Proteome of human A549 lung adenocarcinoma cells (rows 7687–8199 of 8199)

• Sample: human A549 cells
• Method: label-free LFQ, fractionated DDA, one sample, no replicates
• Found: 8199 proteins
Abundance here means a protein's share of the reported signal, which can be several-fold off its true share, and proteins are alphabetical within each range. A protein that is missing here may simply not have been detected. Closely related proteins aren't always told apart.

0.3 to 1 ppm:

| gene | description |
| --- | --- |
| A0A0J9YX05 |  |
| A0A1B0GUL7 |  |
| AADAT | Kynurenine/alpha-aminoadipate aminotransferase, mitochondrial |
| ABHD17A | Alpha/beta hydrolase domain-containing protein 17A |
| ABTB1 | Ankyrin repeat and BTB/POZ domain-containing protein 1 |
| ADCY7 | Adenylate cyclase type 7 |
| ADGRL3 | Adhesion G protein-coupled receptor L3 |
| ADNP2 | Activity-dependent neuroprotector homeobox protein 2 |
| AGTPBP1 | Cytosolic carboxypeptidase 1 |
| AIG1 | Androgen-induced gene 1 protein |
| ALKBH8 | tRNA (carboxymethyluridine(34)-5-O)-methyltransferase ALKBH8 |
| AMACR | Alpha-methylacyl-CoA racemase |
| AMDHD1 | Probable imidazolonepropionase |
| AMPD3 | AMP deaminase 3 |
| ANGEL1 | Protein angel homolog 1 |
| ANKRD13B | Ankyrin repeat domain-containing protein 13B |
| ANKRD49 | Ankyrin repeat domain-containing protein 49 |
| APBB2 | Amyloid beta precursor protein binding family B member 2 |
| APEX2 | DNA-(apurinic or apyrimidinic site) endonuclease 2 |
| ARG1 | Arginase-1 |
| ARHGAP23 | Rho GTPase-activating protein 23 |
| ARHGAP32 | Rho GTPase-activating protein 32 |
| ARHGEF3 | Rho guanine nucleotide exchange factor 3 |
| ARHGEF39 | Rho guanine nucleotide exchange factor 39 |
| ARL5B | ADP-ribosylation factor-like protein 5B |
| ARVCF | Splicing regulator ARVCF |
| ATF6B | Cyclic AMP-dependent transcription factor ATF-6 beta |
| ATG14 | Beclin 1-associated autophagy-related key regulator |
| ATG4A | Cysteine protease ATG4A |
| ATG4C | Cysteine protease ATG4C |
| ATP13A2 | Polyamine-transporting ATPase 13A2 |
| B3GALNT2 | UDP-GalNAc:beta-1,3-N-acetylgalactosaminyltransferase 2 |
| B3GNT3 | N-acetyllactosaminide beta-1,3-N-acetylglucosaminyltransferase 3 |
| B4E138 | cDNA FLJ50940, highly similar to PHD finger protein 6 |
| B7Z2F5 | cDNA FLJ55918, highly similar to Echinoderm microtubule-associated protein-like 2 |
| BBS4 | BBSome complex member BBS4 |
| BBS9 | Protein PTHB1 |
| BRCA2 | Truncated breast and ovarian cancer susceptibility protein 2 |
| C2CD3 | C2 domain-containing protein 3 |
| C2orf69 | Mitochondrial protein C2orf69 |
| C9orf72 | Guanine nucleotide exchange factor C9orf72 |
| CABLES2 | CDK5 and ABL1 enzyme substrate 2 |
| CACNB2 | Calcium voltage-gated channel auxiliary subunit beta 2 |
| CAMK2N1 | Calcium/calmodulin-dependent protein kinase II inhibitor 1 |
| CAPN15 | Calpain-15 |
| CCDC138 | Coiled-coil domain-containing protein 138 |
| CCN2 | CCN family member 2 |
| CCT6B | T-complex protein 1 subunit zeta-2 |
| CDIN1 | CDAN1-interacting nuclease 1 |
| CDKN3 | Cyclin-dependent kinase inhibitor 3 |
| CDT1 | DNA replication factor Cdt1 |
| CENPA | Histone H3-like centromeric protein A |
| CEP72 | Centrosomal protein of 72 kDa |
| CERS1 | Ceramide synthase 1 |
| CFAP410 | Cilia- and flagella-associated protein 410 |
| CFAP97 | Cilia- and flagella-associated protein 97 |
| CGNL1 | Cingulin-like protein 1 |
| CGRRF1 | Cell growth regulator with RING finger domain protein 1 |
| CHCHD7 | Coiled-coil-helix-coiled-coil-helix domain-containing protein 7 |
| CHKB | Choline/ethanolamine kinase |
| CHST11 | Carbohydrate sulfotransferase 11 |
| COL1A1 | Collagen alpha-1(I) chain |
| COP1 | E3 ubiquitin-protein ligase COP1 |
| CPAP | Centrosomal P4.1-associated protein |
| CPNE4 | Copine-4 |
| CREB3L4 | Cyclic AMP-responsive element-binding protein 3-like protein 4 |
| CREB5 | Cyclic AMP-responsive element-binding protein 5 |
| CREM | cAMP-responsive element modulator |
| CRIM1 | Cysteine-rich motor neuron 1 protein |
| CSGALNACT2 | Chondroitin sulfate N-acetylgalactosaminyltransferase 2 |
| CTC1 | CST complex subunit CTC1 |
| CUBN | Cubilin |
| CYB5D2 | Neuferricin |
| CYREN | Cell cycle regulator of non-homologous end joining |
| CYTH3 | Cytohesin-3 |
| DAAM1 | Disheveled-associated activator of morphogenesis 1 |
| DALRD3 | DALR anticodon-binding domain-containing protein 3 |
| DCAF4 | DDB1- and CUL4-associated factor 4 |
| DCLRE1C | Protein artemis |
| DDR1 | Epithelial discoidin domain-containing receptor 1 |
| DEF8 | Differentially expressed in FDCP 8 homolog |
| DEPDC1 | DEP domain-containing protein 1A |
| DEPDC7 | DEP domain-containing protein 7 |
| DEPTOR | DEP domain-containing mTOR-interacting protein |
| DET1 | DET1 homolog |
| DFFB | DNA fragmentation factor subunit beta |
| DGKE | Diacylglycerol kinase epsilon |
| DIPK1A | Divergent protein kinase domain 1A |
| DMWD | Dystrophia myotonica WD repeat-containing protein |
| DNAJB5 | DnaJ homolog subfamily B member 5 |
| DNAJC14 | DnaJ homolog subfamily C member 14 |
| DNAJC6 | Auxilin |
| DNASE1L1 | Deoxyribonuclease-1-like 1 |
| DNMT3B | DNA (cytosine-5)-methyltransferase 3B |
| DOCK4 | Dedicator of cytokinesis protein 4 |
| DSG1 | Desmoglein-1 |
| DUS4L | tRNA-dihydrouridine(20a/20b) synthase [NAD(P)+]-like |
| DUSP14 | Dual specificity protein phosphatase 14 |
| DUSP22 | Dual specificity protein phosphatase 22 |
| E2F5 | Transcription factor E2F5 |
| E7EVH7 | Kinesin light chain |
| EEF1AKMT2 | EEF1A lysine methyltransferase 2 |
| EFNB1 | Ephrin-B1 |
| ELL2 | RNA polymerase II elongation factor ELL2 |
| ENPP4 | Bis(5'-adenosyl)-triphosphatase ENPP4 |
| ENTPD5 | Nucleoside diphosphate phosphatase ENTPD5 |
| ENTPD6 | Ectonucleoside triphosphate diphosphohydrolase 6 |
| ENTR1 | Endosome-associated-trafficking regulator 1 |
| EOLA2/EOLA1 | Protein EOLA2 |
| ERN1 | Serine/threonine-protein kinase/endoribonuclease IRE1 |
| ESRRA | Steroid hormone receptor ERR1 |
| ETAA1 | Ewing's tumor-associated antigen 1 |
| ETV3 | ETS translocation variant 3 |
| EXO1 | Exonuclease 1 |
| F4ZW66 | NF110b |
| FAM135A | Protein FAM135A |
| FAM167A | Protein FAM167A |
| FAM171A2 | Protein FAM171A2 |
| FAM184B | Protein FAM184B |
| FAM193B | Protein FAM193B |
| FAM204A | Protein FAM204A |
| FANCB | Fanconi anemia group B protein |
| FANCF | Fanconi anemia group F protein |
| FBRSL1 | Fibrosin-1-like protein |
| FBXL15 | F-box/LRR-repeat protein 15 |
| FBXL6 | F-box/LRR-repeat protein 6 |
| FBXO46 | F-box only protein 46 |
| FBXO6 | F-box only protein 6 |
| FBXW2 | F-box/WD repeat-containing protein 2 |
| FBXW5 | F-box/WD repeat-containing protein 5 |
| FCGRT | IgG receptor FcRn large subunit p51 |
| FEM1A | Protein fem-1 homolog A |
| FGFR2-BICC1 | Receptor protein-tyrosine kinase |
| FKBPL | FK506-binding protein-like |
| FMNL3 | Formin-like protein 3 |
| FOSB | Protein FosB |
| FOXA1 | Hepatocyte nuclear factor 3-alpha |
| FOXC1 | Forkhead box protein C1 |
| FOXO3 | Forkhead box protein O3 |
| FPGS | Folylpolyglutamate synthase, mitochondrial |
| FSTL1 | Follistatin-related protein 1 |
| FZD2 | Frizzled-2 |
| GAB1 | GRB2-associated-binding protein 1 |
| GALNT5 | Polypeptide N-acetylgalactosaminyltransferase 5 |
| GAS2L1 | GAS2-like protein 1 |
| GATA6 | Transcription factor GATA-6 |
| GK5 | Glycerol kinase 5 |
| GLI2 | Zinc finger protein GLI2 |
| GRAMD4 | GRAM domain-containing protein 4 |
| GRIP1 | Glutamate receptor-interacting protein 1 |
| HAPSTR1 | HUWE1-associated protein modifying stress responses 1 |
| HCN2 | Potassium/sodium hyperpolarization-activated cyclic nucleotide-gated channel 2 |
| HOGA1 | 4-hydroxy-2-oxoglutarate aldolase, mitochondrial |
| HOMER2 | Homer protein homolog 2 |
| HOXB8 | Homeobox protein Hox-B8 |
| HOXC9 | Homeobox protein Hox-C9 |
| HPS4 | BLOC-3 complex member HPS4 |
| HTRA1 | Serine protease HTRA1 |
| HYAL2 | Hyaluronidase-2 |
| ICA1 | Islet cell autoantigen 1 |
| IDS | Iduronate 2-sulfatase |
| IFRD1 | Interferon-related developmental regulator 1 |
| IFT70B/IFT70A | Intraflagellar transport protein 70B |
| IGFBP2 | Insulin-like growth factor-binding protein 2 |
| IGSF8 | Immunoglobulin superfamily member 8 |
| IL10RB | Interleukin-10 receptor subunit beta |
| IMMP2L | Mitochondrial inner membrane protease subunit 2 |
| ING2 | Inhibitor of growth protein 2 |
| INPP5B | Type II inositol 1,4,5-trisphosphate 5-phosphatase |
| IPP | Actin-binding protein IPP |
| IQCE | IQ domain-containing protein E |
| IRAK2 | Interleukin-1 receptor-associated kinase-like 2 |
| ITGB3BP | Centromere protein R |
| JAK2 | Tyrosine-protein kinase JAK2 |
| JMJD4 | 2-oxoglutarate and iron-dependent oxygenase JMJD4 |
| KAT14 | Cysteine-rich protein 2-binding protein |
| KCNMA1 | Calcium-activated potassium channel subunit alpha-1 |
| KCTD1 | BTB/POZ domain-containing protein KCTD1 |
| KCTD10 | BTB/POZ domain-containing adapter for CUL3-mediated RhoA degradation protein 3 |
| KDM4C | Lysine-specific demethylase 4C |
| KHDRBS3 | KH domain-containing, RNA-binding, signal transduction-associated protein 3 |
| KLHL25 | Kelch-like protein 25 |
| KLHL26 | Kelch-like protein 26 |
| KLHL5 | Kelch-like protein 5 |
| KMT2E | Inactive histone-lysine N-methyltransferase 2E |
| L3MBTL3 | Lethal(3)malignant brain tumor-like protein 3 |
| LCOR | Ligand-dependent corepressor |
| LDHD | Probable D-lactate dehydrogenase, mitochondrial |
| LRFN1 | Leucine-rich repeat and fibronectin type III domain-containing protein 1 |
| LRP12 | Low-density lipoprotein receptor-related protein 12 |
| MAGEA6/MAGEA2 | Melanoma-associated antigen 6 |
| MAML1 | Mastermind-like protein 1 |
| MANBA | Beta-mannosidase |
| MAPDA | N6-Methyl-AMP deaminase |
| MARCHF7 | E3 ubiquitin-protein ligase MARCHF7 |
| MBTD1 | MBT domain-containing protein 1 |
| MCM8 | DNA helicase MCM8 |
| MCM9 | DNA helicase MCM9 |
| MDFIC | MyoD family inhibitor domain-containing protein |
| MDM4 | Protein Mdm4 |
| MED26 | Mediator of RNA polymerase II transcription subunit 26 |
| MEIOC | Meiosis-specific coiled-coil domain-containing protein MEIOC |
| METAP1D | Methionine aminopeptidase 1D, mitochondrial |
| MFAP3 | Microfibril-associated glycoprotein 3 |
| MFSD14B | Hippocampus abundant transcript-like protein 1 |
| MGARP | Protein MGARP |
| MIB2 | E3 ubiquitin-protein ligase MIB2 |
| MIGA2 | Mitoguardin 2 |
| MINDY2 | Ubiquitin carboxyl-terminal hydrolase MINDY-2 |
| MKS1 | Tectonic-like complex member MKS1 |
| MLH3 | DNA mismatch repair protein Mlh3 |
| MMS22L | Protein MMS22-like |
| MNT | Max-binding protein MNT |
| MPDU1 | Mannose-P-dolichol utilization defect 1 protein |
| MPHOSPH9 | M-phase phosphoprotein 9 |
| MPND | MPN domain-containing protein |
| MRPL52 | Large ribosomal subunit protein mL52 |
| MSL3/MSL3B | MSL complex subunit 3 |
| MTARC2 | Mitochondrial amidoxime reducing component 2 |
| MTFR2 | Mitochondrial fission regulator 2 |
| MTSS1 | Protein MTSS 1 |
| MUTYH | Adenine DNA glycosylase |
| MYBL2 | Myb-related protein B |
| NATD1 | Protein NATD1 |
| NDEL1 |  |
| NEK1 | Serine/threonine-protein kinase Nek1 |
| NET1 | Neuroepithelial cell-transforming gene 1 protein |
| NFATC2 | Nuclear factor of activated T-cells, cytoplasmic 2 |
| NOS1AP | Carboxyl-terminal PDZ ligand of neuronal nitric oxide synthase protein |
| NOSTRIN | Nostrin |
| NPHP3 | Nephrocystin-3 |
| NPRL2 | GATOR1 complex protein NPRL2 |
| NPRL3 | GATOR1 complex protein NPRL3 |
| NRBP2 | Nuclear receptor-binding protein 2 |
| NRSN2 | Neurensin-2 |
| NUAK2 | NUAK family SNF1-like kinase 2 |
| NUDT6 | Nucleoside diphosphate-linked moiety X motif 6 |
| NXT2 | NTF2-related export protein 2 |
| OTULINL | Inactive ubiquitin thioesterase OTULINL |
| PANK1 | Pantothenate kinase 1 |
| PANX1 | Pannexin-1 |
| PAQR4 | Progestin and adipoQ receptor family member 4 |
| PAQR7 | Membrane progestin receptor alpha |
| PCSK9 | Proprotein convertase subtilisin/kexin type 9 |
| PDP2 | [Pyruvate dehydrogenase [acetyl-transferring]]-phosphatase 2, mitochondrial |
| PER2 | Period circadian protein homolog 2 |
| PIAS2 | E3 SUMO-protein ligase PIAS2 |
| PIAS3 | E3 SUMO-protein ligase PIAS3 |
| PIK3C2B | Phosphatidylinositol 4-phosphate 3-kinase C2 domain-containing subunit beta |
| PITPNC1 | Cytoplasmic phosphatidylinositol transfer protein 1 |
| PKN3 | Serine/threonine-protein kinase N3 |
| POC1A | POC1 centriolar protein homolog A |
| POC1B | POC1 centriolar protein homolog B |
| PODXL2 | Podocalyxin-like protein 2 |
| POLL | DNA polymerase lambda |
| POMGNT2 | Protein O-linked-mannose beta-1,4-N-acetylglucosaminyltransferase 2 |
| PPP2R3C | Serine/threonine-protein phosphatase 2A regulatory subunit B'' subunit gamma |
| PRKX/PRKY | cAMP-dependent protein kinase catalytic subunit PRKX |
| PRR15 | Proline-rich protein 15 |
| PUS10 | tRNA pseudouridine synthase Pus10 |
| PWWP2B | PWWP domain-containing protein 2B |
| PXDC1 | PX domain-containing protein 1 |
| RAB30 | Ras-related protein Rab-30 |
| RAB36 | Ras-related protein Rab-36 |
| RAB3IP | Rab-3A-interacting protein |
| RAD51D | DNA repair protein RAD51 homolog 4 |
| RAD52 | DNA repair protein RAD52 homolog |
| RAD54B | DNA repair and recombination protein RAD54B |
| RAD9A | Cell cycle checkpoint control protein RAD9A |
| RASSF3 | Ras association domain-containing protein 3 |
| RASSF8 | Ras association domain-containing protein 8 |
| RBM20 | RNA-binding protein 20 |
| RBM23 | Probable RNA-binding protein 23 |
| RBP7 | Retinoid-binding protein 7 |
| RBPMS2 | RNA-binding protein with multiple splicing 2 |
| REST | RE1-silencing transcription factor |
| RFWD3 | E3 ubiquitin-protein ligase RFWD3 |
| RFX3/RFX2 | Transcription factor RFX3 |
| RFXAP | Regulatory factor X-associated protein |
| RGCC | Regulator of cell cycle RGCC |
| RGPD3 | RanBP2-like and GRIP domain-containing protein 3 |
| RGS12 | Regulator of G-protein signaling 12 |
| RGS3 | Regulator of G-protein signaling 3 |
| RHBDL2 | Rhomboid-related protein 2 |
| RIC1 | Guanine nucleotide exchange factor subunit RIC1 |
| RIPK4 | Receptor-interacting serine/threonine-protein kinase 4 |
| RLIM | E3 ubiquitin-protein ligase RLIM |
| RNF111 | E3 ubiquitin-protein ligase Arkadia |
| RNF26 | E3 ubiquitin-protein ligase RNF26 |
| RNF4 | E3 ubiquitin-protein ligase RNF4 |
| ROGDI | Protein rogdi homolog |
| RPS6KC1 | Ribosomal protein S6 kinase delta-1 |
| RTEL1 | Regulator of telomere elongation helicase 1 |
| RWDD2A | RWD domain-containing protein 2A |
| SAMD4A | Protein Smaug homolog 1 |
| SANBR | SANT and BTB domain regulator of class switch recombination |
| SCAND1 | SCAN domain-containing protein 1 |
| SCHIP1/IQCJ-SCHIP1 | Schwannomin-interacting protein 1 |
| SCIN | Scinderin |
| SCYL3 | Protein-associating with the carboxyl-terminal domain of ezrin |
| SDC4 | Syndecan-4 |
| SDCCAG8 | Serologically defined colon cancer antigen 8 |
| SEL1L3 | Protein sel-1 homolog 3 |
| SELENOM | Selenoprotein M |
| SENP7 | Sentrin-specific protease 7 |
| SEPTIN5 | Septin-5 |
| SHROOM1 | Protein Shroom1 |
| SIDT2 | SID1 transmembrane family member 2 |
| SIMC1 | SUMO-interacting motif-containing protein 1 |
| SIX5 | Homeobox protein SIX5 |
| SLC19A2 | Thiamine transporter 1 |
| SLC35F5 | Solute carrier family 35 member F5 |
| SLC49A4 | Solute carrier family 49 member 4 |
| SLC7A2 | Cationic amino acid transporter 2 |
| SLITRK5 | SLIT and NTRK-like protein 5 |
| SLITRK6 | SLIT and NTRK-like protein 6 |
| SLX4 | Structure-specific endonuclease subunit SLX4 |
| SNAPC5 | snRNA-activating protein complex subunit 5 |
| SNX21 | Sorting nexin-21 |
| SOS2 | Son of sevenless homolog 2 |
| SP140L | Nuclear body protein SP140-like protein |
| SP4 | Transcription factor Sp4 |
| SP9/SP8 | Transcription factor Sp9 |
| SPA17 | Sperm surface protein Sp17 |
| SPANXB1 | Sperm protein associated with the nucleus on the X chromosome B1 |
| SPOP | Speckle-type POZ protein |
| SRCIN1 | SRC kinase signaling inhibitor 1 |
| SREBF2 | Sterol regulatory element-binding protein 2 |
| SUCO | SUN domain-containing ossification factor |
| SUPT20H | Transcription factor SPT20 homolog |
| SUPT3H | Transcription initiation protein SPT3 homolog |
| SYNC | Syncoilin |
| TAF11 | Transcription initiation factor TFIID subunit 11 |
| TAF1A | TATA box-binding protein-associated factor RNA polymerase I subunit A |
| TBC1D1 | TBC1 domain family member 1 |
| TBC1D16 | TBC1 domain family member 16 |
| TBC1D22B | TBC1 domain family member 22B |
| TBC1D31 | TBC1 domain family member 31 |
| TCHP | Trichoplein keratin filament-binding protein |
| TCP11L2 | T-complex protein 11-like protein 2 |
| TEDC2 | Tubulin epsilon and delta complex protein 2 |
| TEN1 | CST complex subunit TEN1 |
| TMC7 | Transmembrane channel-like protein 7 |
| TMEM104 | Transmembrane protein 104 |
| TMEM141 | Transmembrane protein 141 |
| TMEM231 | Transmembrane protein 231 |
| TMEM59 | Transmembrane protein 59 |
| TMEM92 | Transmembrane protein 92 |
| TNFAIP1 | BTB/POZ domain-containing adapter for CUL3-mediated RhoA degradation protein 2 |
| TNK1 | Non-receptor tyrosine-protein kinase TNK1 |
| TOP1MT | DNA topoisomerase I |
| TOPORS | E3 ubiquitin-protein ligase Topors |
| TPCN2 | Two pore channel protein 2 |
| TRAF3IP2 | E3 ubiquitin ligase TRAF3IP2 |
| TRDMT1 | tRNA (cytosine(38)-C(5))-methyltransferase |
| TRIM13 | E3 ubiquitin-protein ligase TRIM13 |
| TRIM14 | Tripartite motif-containing protein 14 |
| TRIM38 | E3 ubiquitin-protein ligase TRIM38 |
| TRIM68 | E3 ubiquitin-protein ligase TRIM68 |
| TRIM7 | E3 ubiquitin-protein ligase TRIM7 |
| TRMT12 | tRNA wybutosine-synthesizing protein 2 homolog |
| TRPC4AP | Short transient receptor potential channel 4-associated protein |
| TTC14 | Tetratricopeptide repeat protein 14 |
| TTC39B | Tetratricopeptide repeat protein 39B |
| TTC8 | Tetratricopeptide repeat protein 8 |
| TUBE1 | Tubulin epsilon chain |
| UBE2W | Ubiquitin-conjugating enzyme E2 W |
| UBN2 | Ubinuclein-2 |
| UGT1A9/UGT1A8 | UDP-glucuronosyltransferase 1A9 |
| UNKL | Unk like zinc finger |
| USP20 | Ubiquitin carboxyl-terminal hydrolase 20 |
| VASN | Vasorin |
| VPS54 | Vacuolar protein sorting-associated protein 54 |
| WNK2 | Serine/threonine-protein kinase WNK2 |
| XYLT2 | Xylosyltransferase 2 |
| ZBTB33 | Transcriptional regulator Kaiso |
| ZBTB40 | Zinc finger and BTB domain-containing protein 40 |
| ZBTB43 | Zinc finger and BTB domain-containing protein 43 |
| ZC3H3 | Zinc finger CCCH domain-containing protein 3 |
| ZDHHC4 | Palmitoyltransferase ZDHHC4 |
| ZFP30 | Zinc finger protein 30 homolog |
| ZFPM1 | Zinc finger protein ZFPM1 |
| ZHX2 | Zinc fingers and homeoboxes protein 2 |
| ZMAT5 | Zinc finger matrin-type protein 5 |
| ZNF106 | Zinc finger protein 106 |
| ZNF121 | Zinc finger protein 121 |
| ZNF219 | Zinc finger protein 219 |
| ZNF22 | Zinc finger protein 22 |
| ZNF250 | Zinc finger protein 250 |
| ZNF317 | Zinc finger protein 317 |
| ZNF319 | Zinc finger protein 319 |
| ZNF407 | Zinc finger protein 407 |
| ZNF417 | Zinc finger protein 417 |
| ZNF496 | Zinc finger protein 496 |
| ZNF507 | Zinc finger protein 507 |
| ZNF646 | Zinc finger protein 646 |
| ZNF664 | Zinc finger protein 664 |
| ZNF688 | Zinc finger protein 688 |
| ZNF696 | Zinc finger protein 696 |
| ZRANB3 | DNA annealing helicase and endonuclease ZRANB3 |

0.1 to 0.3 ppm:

| gene | description |
| --- | --- |
| ACCS | 1-aminocyclopropane-1-carboxylate synthase-like protein 1 |
| AGPAT4 | 1-acyl-sn-glycerol-3-phosphate acyltransferase delta |
| ANKRD12 | Ankyrin repeat domain-containing protein 12 |
| ATXN7 | Ataxin-7 |
| BICRAL | BRD4-interacting chromatin-remodeling complex-associated protein-like |
| BRF2 | Transcription factor IIIB 50 kDa subunit |
| C22orf39 | Synaptic plasticity regulator PANTS |
| CACNA1H | Voltage-dependent T-type calcium channel subunit alpha-1H |
| CALML3 | Calmodulin-like protein 3 |
| CARD6 | Caspase recruitment domain-containing protein 6 |
| CCSAP | Centriole, cilia and spindle-associated protein |
| CDK10 | Cyclin-dependent kinase 10 |
| COX10 | Protoheme IX farnesyltransferase, mitochondrial |
| CYP4F3 | Cytochrome P450 4F3 |
| DBF4 | Protein DBF4 homolog A |
| DDX11L8 | Putative ATP-dependent DNA helicase DDX11-like protein 8 |
| DGCR2 | Integral membrane protein DGCR2/IDD |
| DKK3 | Dickkopf-related protein 3 |
| DMPK | Myotonin-protein kinase |
| DOT1L | Histone-lysine N-methyltransferase, H3 lysine-79 specific |
| ENC1 | Ectoderm-neural cortex protein 1 |
| FAAP20 | Fanconi anemia core complex-associated protein 20 |
| GMCL1 | Germ cell-less protein-like 1 |
| GPBP1L1 | Vasculin-like protein 1 |
| GRPEL2 | GrpE protein homolog 2, mitochondrial |
| GTF2IRD1 | General transcription factor II-I repeat domain-containing protein 1 |
| HECW2 | E3 ubiquitin-protein ligase HECW2 |
| HERC3 | Probable E3 ubiquitin-protein ligase HERC3 |
| HOMEZ | Homeobox and leucine zipper protein Homez |
| INO80D | INO80 complex subunit D |
| JARID2 | Protein Jumonji |
| KIF1A | Kinesin-like protein KIF1A |
| KIZ | Centrosomal protein kizuna |
| LTBP1 | Latent-transforming growth factor beta-binding protein 1 |
| LTO1 | Protein LTO1 homolog |
| MAP3K1 | Mitogen-activated protein kinase kinase kinase 1 |
| MIEF2 | Mitochondrial dynamics protein MID49 |
| MOXD1 | DBH-like monooxygenase protein 1 |
| MTCL3 | Microtubule cross-linking factor 3 |
| NAA60 | N-alpha-acetyltransferase 60 |
| NAB1 | NGFI-A-binding protein 1 |
| NIPA2 | Magnesium transporter NIPA2 |
| NPAT | Protein NPAT |
| NUDT12 | NAD-capped RNA hydrolase NUDT12 |
| OSBPL7 | Oxysterol-binding protein-related protein 7 |
| PAIP2B | Polyadenylate-binding protein-interacting protein 2B |
| PALM3 | Paralemmin-3 |
| PLEKHH2 | Pleckstrin homology domain-containing family H member 2 |
| PNMA8A | Paraneoplastic antigen-like protein 8A |
| PRDM2 | PR domain zinc finger protein 2 |
| PRODH | Proline dehydrogenase 1, mitochondrial |
| PRR3 | Proline-rich protein 3 |
| RAB42 | Ras-related protein Rab-42 |
| RAD51B | DNA repair protein RAD51 homolog 2 |
| RADIL | Ras-associating and dilute domain-containing protein |
| RCHY1 | RING finger and CHY zinc finger domain-containing protein 1 |
| RCOR2 | REST corepressor 2 |
| RINL | Ras and Rab interactor-like protein |
| RNF166 | E3 ubiquitin-protein ligase RNF166 |
| RUBCN | Run domain Beclin-1-interacting and cysteine-rich domain-containing protein |
| SBNO2 | Protein strawberry notch homolog 2 |
| SBSN | Suprabasin |
| SESN2 | Sestrin-2 |
| SGO2 | Shugoshin 2 |
| SH3BP5 | SH3 domain-binding protein 5 |
| SH3TC1 | SH3 domain and tetratricopeptide repeat-containing protein 1 |
| SIAH2 | E3 ubiquitin-protein ligase SIAH2 |
| SIX1 | Homeobox protein SIX1 |
| SLC43A2 | Large neutral amino acids transporter small subunit 4 |
| SLF1 | SMC5-SMC6 complex localization factor protein 1 |
| SLFN13 | Schlafen family member 13 |
| SNAPC2 | snRNA-activating protein complex subunit 2 |
| SNCB | Beta-synuclein |
| SRGAP3 | SLIT-ROBO Rho GTPase-activating protein 3 |
| STRADA | STE20-related kinase adapter protein alpha |
| STX1B | Syntaxin-1B |
| SYDE1 | Rho GTPase-activating protein SYDE1 |
| TBX18 | T-box transcription factor TBX18 |
| TCF4 | Transcription factor 4 |
| TMEM134 | Transmembrane protein 134 |
| TMEM267 | Transmembrane protein 267 |
| TTC39A | Tetratricopeptide repeat protein 39A |
| USB1 | U6 snRNA phosphodiesterase 1 |
| USP37 | Ubiquitin carboxyl-terminal hydrolase 37 |
| USP43 | Ubiquitin carboxyl-terminal hydrolase 43 |
| USP9Y | Ubiquitin carboxyl-terminal hydrolase 9Y |
| UST | Uronyl 2-sulfotransferase |
| WEE1 | Wee1-like protein kinase |
| WHAMM | WASP homolog-associated protein with actin, membranes and microtubules |
| WT1 | Wilms tumor protein |
| XRCC2 | DNA repair protein XRCC2 |
| ZBED3 | Zinc finger BED domain-containing protein 3 |
| ZBTB24 | Zinc finger and BTB domain-containing protein 24 |
| ZBTB41 | Zinc finger and BTB domain-containing protein 41 |
| ZFP90 | Zinc finger protein 90 homolog |
| ZMAT4 | Zinc finger matrin-type protein 4 |
| ZNF12 | Zinc finger protein 12 |
| ZNF263 | Zinc finger protein 263 |
| ZNF276 | Zinc finger protein 276 |
| ZNF302 | Zinc finger protein 302 |
| ZNF34 | Zinc finger protein 34 |
| ZNF408 | Zinc finger protein 408 |
| ZNF462 | Zinc finger protein 462 |
| ZNF516 | Zinc finger protein 516 |
| ZNF584 | Zinc finger protein 584 |
| ZNF587 | Zinc finger protein 587 |
| ZNF639 | Zinc finger protein 639 |
| ZNF670 | Zinc finger protein 670 |
| ZNF689 | Zinc finger protein 689 |
| ZNF7 | Zinc finger protein 7 |
| ZNF747 | Zinc finger protein 747 |
| ZSWIM6 | Zinc finger SWIM domain-containing protein 6 |

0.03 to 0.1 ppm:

| gene name | protein |
| --- | --- |
| STRIP2 | Striatin-interacting protein 2 |